Title: Putative fructokinase-6 chloroplastic (LOC100193286), Zea mays

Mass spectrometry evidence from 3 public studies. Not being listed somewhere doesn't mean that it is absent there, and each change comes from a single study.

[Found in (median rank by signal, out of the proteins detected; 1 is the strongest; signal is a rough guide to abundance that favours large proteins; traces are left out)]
root (Zea mays with Herbaspirillum seropedicae); no. 340 of 1000 (1 study)
leaf; no. 760 of 1700 (1 study)
root; no. 1500 of 5200 (1 study)

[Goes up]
Herbaspirillum seropedicae HRC54 inoculation vs uninoculated — roots of maize seedlings (var. Dekalb 7815) grown in CaCl2 solution — 1.8× (n=3)